**TG 18:1_17:0_16:2**

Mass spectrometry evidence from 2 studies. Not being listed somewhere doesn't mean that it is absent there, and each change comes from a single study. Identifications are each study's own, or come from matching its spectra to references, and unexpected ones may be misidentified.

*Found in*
  blood plasma (Homo sapiens); 1 study
  lung (Mus musculus); 1 study
  lung (Mus musculus with Mycobacterium tuberculosis); 1 study

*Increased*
  Alport syndrome vs healthy control — blood plasma of adult human donors — 1.7x (n=20)
  diabetic kidney disease vs healthy control — blood plasma of adult human donors — 1.7x (n=15)

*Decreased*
  12 weeks after Mycobacterium tuberculosis infection vs uninfected — lung of adult female BALB/c mice — 1.9x (n=5)